Title: PP_2220 (C4-type zinc finger protein, DksA/TraR family) in Pseudomonas putida

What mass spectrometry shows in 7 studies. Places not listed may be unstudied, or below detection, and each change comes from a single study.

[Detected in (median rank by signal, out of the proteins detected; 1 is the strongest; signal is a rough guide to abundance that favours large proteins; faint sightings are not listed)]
cultured cells [no. 990 of 2200 (4 studies, 600 to 1800)]

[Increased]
p-coumarate added to D-alanine and L-malate vs D-alanine and L-malate alone — engineered Pseudomonas putida KT2440 strain grown in M9 minimal medium — quantified only in pCA + ala + mal (n=3)
isoprenol vs no isoprenol — Pseudomonas putida KT2440 strain HGL0638 cultured in M9 glucose medium — 3.2-fold (n=3)

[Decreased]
acetate vs glucose as carbon source — Pseudomonas putida KT2440 wild-type strain cultures — quantified only in WT glucose (n=3)
24 h vs 8 h in deepwell plates — Pseudomonas putida KT2440 engineered strain 2595 — quantified only in deepwell 8 h (n=3)
24 h vs 8 h in tubes — Pseudomonas putida KT2440 engineered strain 2595 — quantified only in tube 8 h (n=3)
48 h vs 8 h in tubes — Pseudomonas putida KT2440 engineered strain 2595 — quantified only in tube 8 h (n=3)
CRISPRi of PP_0813, PP_0814, PP_1769 vs control strain — Pseudomonas putida KT2440 isoprenol-producing CRISPRi strains — 3.4-fold (n=3)
CRISPRi PP_0368+PP_0437 vs control strain — Pseudomonas putida KT2440 CRISPRi strains engineered for isoprenol production — 1.9-fold (n=3)
CRISPRi PP_0368+PP_0751+PP_0812+PP_0815 vs control strain — Pseudomonas putida KT2440 CRISPRi strains engineered for isoprenol production — 2.6-fold (n=3)
CRISPRi PP_0368+PP_0751+PP_0812 vs control strain — Pseudomonas putida KT2440 CRISPRi strains engineered for isoprenol production — 2.5-fold (n=3)
CRISPRi PP_0368+PP_0751+PP_0813 vs control strain — Pseudomonas putida KT2440 CRISPRi strains engineered for isoprenol production — 3.1-fold (n=3); this study has 8 more such comparisons
0.2 mM NaF vs no NaF in crcB deletion — Pseudomonas putida KT2440 cells in early exponential growth — 1.9-fold (n=3)